**PSMD10 (Uncharacterized protein) in Equus caballus**

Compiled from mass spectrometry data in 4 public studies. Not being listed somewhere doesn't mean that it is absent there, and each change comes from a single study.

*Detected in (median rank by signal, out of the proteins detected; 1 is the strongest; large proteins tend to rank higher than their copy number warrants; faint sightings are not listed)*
- left atrium; rank 1000 of 3100 (3 studies, 730 to 1200)
- right atrium; rank 1300 of 3900 (2 studies, 1200 to 1300)
- right ventricle; rank 1500 of 4600 (1 study)
- left ventricle; rank 1400 of 3600 (2 studies, 1100 to 1600)
- endometrium; rank 1100 of 2000 (1 study)